# Tomm22 (Mitochondrial import receptor subunit TOM22 homolog) in Rattus norvegicus [Q75Q41]

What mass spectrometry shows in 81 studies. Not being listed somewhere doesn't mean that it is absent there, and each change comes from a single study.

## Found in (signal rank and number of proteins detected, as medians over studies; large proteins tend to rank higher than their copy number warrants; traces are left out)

  cerebral cortex; #240 of 3900 (1 study)
  heart ventricle; #210 of 2100 (1 study)
  prostate; #760 of 3900 (1 study)
  atrial cardiomyocytes; #840 of 4400 (1 study)
  heart; #820 of 4100 (10 studies, middle half 740 to 1900)
  muscle; #580 of 1400 (1 study)
  bone marrow mesenchymal stromal cells; #1400 of 7300 (1 study)
  Sertoli cells; #1100 of 4400 (1 study)
  kidney tubules; #1300 of 5900 (1 study)
  left ventricle; #1300 of 5400 (1 study)
  spinal cord; #1300 of 5500 (4 studies, 780 to 3000)
  INS-1E cells; #1900 of 10000 (1 study)
  skeletal muscle; #1000 of 2600 (2 studies, 1000 to 1100)
  cortical neurons; #1400 of 4700 (1 study)
  C6 cells; #690 of 1100 (2 studies, 520 to 850)
  right ventricle; #1200 of 3200 (2 studies, 690 to 1800)
  kidney; #1400 of 4000 (6 studies, 850 to 2100)
  biotube graft; #900 of 1600 (1 study)
  NR8383 macrophages; #820 of 1300 (1 study)
  brain; #1300 of 3100 (8 studies, middle half 1100 to 1400)
  R28 cells; #1500 of 4200 (1 study)
  cardiomyocytes; #1400 of 3500 (2 studies, 820 to 2000)
  visual cortex; #1100 of 1900 (1 study)
  PC12 cells; #1500 of 3600 (1 study)
  left atrium; #1900 of 5600 (1 study)
  glomerulus; #2000 of 6200 (1 study)
  right atrium; #1900 of 5700 (1 study)
  nucleus accumbens; #2000 of 5900 (2 studies, 960 to 3000)
  primary hepatocytes; #1200 of 2200 (1 study)
  astrocytes; #1600 of 3700 (1 study)
  testis; #1400 of 3000 (4 studies, 990 to 1900)
  INS-1 832/13 cells; #1500 of 3200 (1 study)
  spermatocytes; #1800 of 4300 (1 study)
  heart left ventricle; #1600 of 3300 (4 studies, 580 to 1900)
  cardiomyocyte-neuron co-culture; #1400 of 2500 (1 study)
  liver; #1400 of 2600 (7 studies, 720 to 2600)
  thymus; #1800 of 3800 (1 study)
  spleen; #1500 of 2600 (1 study)
  INS-1 cells; #2100 of 4600 (1 study)
  spermatids; #2000 of 4200 (1 study)
  hippocampus; #2200 of 4600 (6 studies, 790 to 2400)
  cerebellum molecular layer; #2300 of 5100 (1 study)
  ovary; #1600 of 2400 (1 study)
  neurointermediate lobe of pituitary; #2900 of 7400 (2 studies, 2100 to 3700)
  cerebellar white matter; #2400 of 4900 (1 study)
  RCS cells; #2000 of 3400 (1 study)
  cardiac fibroblasts; #1900 of 2800 (1 study)
  oligodendrocyte precursor cells; #2200 of 3400 (1 study)
  NR8383 cells; #2300 of 3700 (2 studies, 850 to 3800)
  lateral septum; #2400 of 3800 (1 study)
  medial prefrontal cortex; #2800 of 4500 (1 study)
  medial amygdala; #3100 of 4500 (1 study)
  frontal cortex; #3300 of 4800 (1 study)
  primitive heart tube; #4000 of 7100 (1 study)
  lung; #4200 of 7600 (2 studies, 1500 to 6800)
  heart primordium; #4500 of 7200 (1 study)

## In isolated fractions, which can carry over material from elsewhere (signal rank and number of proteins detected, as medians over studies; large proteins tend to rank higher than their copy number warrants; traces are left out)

  INS-1E cells, nucleus; #650 of 9300 (1 study)
  spermatids, manchette; #310 of 1700 (1 study)
  striatum, membranes; #630 of 2400 (1 study)
  liver, microsomes; #1100 of 5400 (1 study)
  L6 myoblasts, membranes; #1200 of 6200 (1 study)
  INS-1E cells, membranes; #1800 of 9300 (1 study)

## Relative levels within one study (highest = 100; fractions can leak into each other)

  heart 100, brain 77, kidney 63, skeletal muscle 55, down to lung 20
  kidney 100, testis 65, skeletal muscle 59, lung 37
  angiotumoroids 100, microvascular fragment spheroids 73, tumor cell spheroids 39
  fractions of INS-1E cells: nucleus 100, whole 16, membranes 15, cytoplasm 1

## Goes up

  angiotumoroid (tumor cells plus microvascular fragments) vs tumor cell spheroid, in angiotumoroids of primary rat breast tumor cells co-cultured with adipose-derived microvascular fragments in low-attachment culture vs spheroids of primary rat breast tumor cells grown in low-attachment culture: 2.5× (n=4)

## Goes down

  7-day myotubes vs undifferentiated myoblasts, in membrane-enriched fraction of rat L6 myoblast cell line differentiated into myotubes: 1.5× (n=3)
  iE-DAP with CDX vs iE-DAP alone, in rat alveolar macrophage NR8383 cells: 1.7× (n=4)

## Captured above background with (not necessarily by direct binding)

  UV crosslinking vs no UV, after pacSph labelling, in streptavidin pull-downs of pacSph-labelled sphingolipid-protein complexes from Sgpl1-knockout rat Ins1E cells: 8.4× (n=4, technical repeats)

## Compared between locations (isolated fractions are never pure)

  cytoplasm vs total lysate, in Rattus norvegicus INS-1E cells: 33× lower (n=3)
  nucleus vs total lysate, in Rattus norvegicus INS-1E cells: 5.4× higher (n=3)
  kidney vs lung, in Rattus norvegicus: 3.5× higher (n=8, technical repeats)
  left atrium vs left ventricle, in heart tissue of rats: 1.8× lower (n=3)
  liver vs brain, in Rattus norvegicus: 2.1× lower (n=8, technical repeats)
  lung vs kidney, in Rattus norvegicus: 2.9× lower (n=4)
  skeletal muscle vs liver, both fresh frozen, in Rattus norvegicus: 4× higher (n=4)

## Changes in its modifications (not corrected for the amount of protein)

  S15 phosphorylation (Q75Q41): hyperosmotic stress vs untreated, in differentiated rat L6 myotubes: 2.8× higher (n=3)